# Bordetella pertussis BP0690, Nucleotide-binding protein BP0690

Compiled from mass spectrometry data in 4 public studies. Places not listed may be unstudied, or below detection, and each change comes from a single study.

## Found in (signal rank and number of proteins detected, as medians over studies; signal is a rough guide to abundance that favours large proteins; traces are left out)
* cultured cells | no. 580 of 1500 (3 studies, 290 to 710)

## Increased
* hfq deletion vs wild type, both in iron-replete medium, in Bordetella pertussis Tohama I cultured in Steiner-Scholte medium: 1.8x (n=4)

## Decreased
* JN1 rplN 5'-UTR mutant vs wild type, in Bordetella pertussis Tohama I bacterial cells grown in Stainer-Scholte medium: 1.7x (n=3)